== Rattus norvegicus Mrc2 – C-type mannose receptor 2 ==

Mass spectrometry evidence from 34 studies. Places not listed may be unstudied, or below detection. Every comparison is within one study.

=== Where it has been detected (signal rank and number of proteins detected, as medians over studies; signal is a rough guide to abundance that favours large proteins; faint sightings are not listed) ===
- tendon | rank 75 of 220 (1 study)
- R28 cells | rank 460 of 4200 (1 study)
- C6 cells | rank 300 of 1300 (1 study)
- bone marrow mesenchymal stromal cells | rank 820 of 7300 (1 study)
- astrocytes | rank 580 of 3700 (1 study)
- cardiac fibroblasts | rank 520 of 2800 (1 study)
- biotube graft | rank 400 of 1600 (1 study)
- cerebrospinal fluid | rank 290 of 730 (2 studies, 260 to 320)
- ovary | rank 650 of 2400 (1 study)
- cardiomyocyte-neuron co-culture | rank 700 of 2500 (1 study)
- cochlea | rank 670 of 2000 (1 study)
- neurointermediate lobe of pituitary | rank 1300 of 7400 (2 studies, 1300 to 1400)
- INS-1E cells | rank 1600 of 10000 (1 study)
- spinal cord | rank 1500 of 6900 (2 studies, 1000 to 2000)
- submandibular gland | rank 1400 of 4700 (1 study)
- lung | rank 1500 of 5100 (3 studies, 1300 to 2000)
- cardiomyocytes | rank 1400 of 4200 (2 studies, 960 to 1900)
- heart primordium | rank 2600 of 7200 (1 study)
- spleen | rank 1700 of 2600 (1 study)
- atrial cardiomyocytes | rank 2300 of 4400 (1 study)
- primitive heart tube | rank 3100 of 7100 (1 study)
- heart | rank 3000 of 6700 (1 study)
- skeletal muscle | rank 2200 of 3400 (1 study)
- kidney | rank 3100 of 6200 (2 studies, 2300 to 4000)
- testis | rank 3800 of 5600 (1 study)
- right atrium | rank 4000 of 5700 (1 study)
- glomerulus | rank 4300 of 6200 (1 study)

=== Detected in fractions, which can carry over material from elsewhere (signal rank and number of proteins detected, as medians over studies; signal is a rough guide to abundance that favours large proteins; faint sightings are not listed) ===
- L6 myoblasts, membranes | rank 21 of 6200 (1 study)
- cardiomyocytes, membranes and myofilaments | rank 130 of 1500 (1 study)
- INS-1E cells, membranes | rank 1000 of 9300 (1 study)
- INS-1E cells, nucleus | rank 1400 of 9300 (1 study)

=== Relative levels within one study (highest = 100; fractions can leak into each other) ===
- lung 100, skeletal muscle 73, kidney 51, testis 21
- tumor cell spheroids 100, microvascular fragment spheroids 63, angiotumoroids 28
- fractions of INS-1E cells: membranes 100, nucleus 94, whole 61, cytoplasm 6

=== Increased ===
- MCAO with 7 days reperfusion vs sham [right cerebral cortex of adult rats]: 3-fold (n=4)
- MCAO with 14 days reperfusion vs sham [right cerebral cortex of adult rats]: 2.7-fold (n=4)
- NHE6 knockout vs wild type [hippocampus of 8.5-month-old male rats]: 1.5-fold (n=7)
- Tbx18 transduction vs GFP transduction [neonatal rat ventricular myocytes in culture]: 1.6-fold (n=5)

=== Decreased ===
- angiotumoroid (tumor cells plus microvascular fragments) vs tumor cell spheroid [angiotumoroids of primary rat breast tumor cells co-cultured with adipose-derived microvascular fragments in low-attachment culture vs spheroids of primary rat breast tumor cells grown in low-attachment culture]: 3.6-fold (n=4)
- angiotumoroid (tumor cells plus microvascular fragments) vs microvascular fragment spheroid [angiotumoroids of primary rat breast tumor cells co-cultured with adipose-derived microvascular fragments in low-attachment culture vs spheroids of rat adipose-derived microvascular fragments grown in low-attachment culture]: 2-fold (n=4)
- 100 µM proprotein convertase inhibitor vs DMSO [serum-free culture medium of rat C6 glioma cells]: 2.5-fold (n=3)
- 150 µM proprotein convertase inhibitor vs DMSO [serum-free culture medium of rat C6 glioma cells]: 4.4-fold (n=3)
- 1 day of differentiation vs undifferentiated myoblasts [membrane-enriched fraction of rat L6 myoblast cell line differentiated into myotubes]: 1.4-fold (n=3)
- 3 days of differentiation vs undifferentiated myoblasts [membrane-enriched fraction of rat L6 myoblast cell line differentiated into myotubes]: 2.7-fold (n=3)
- 7-day myotubes vs undifferentiated myoblasts [membrane-enriched fraction of rat L6 myoblast cell line differentiated into myotubes]: 4.9-fold (n=3)

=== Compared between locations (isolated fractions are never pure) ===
- cardiac fibroblasts vs cardiomyocytes [Rattus norvegicus]: 2.2-fold higher (n=3)
- cytoplasm vs total lysate [Rattus norvegicus INS-1E cells]: 13-fold lower (n=3)
- lung vs kidney [Rattus norvegicus]: 1.8-fold higher (n=4)
- testis vs kidney [Rattus norvegicus]: 2.4-fold lower (n=4)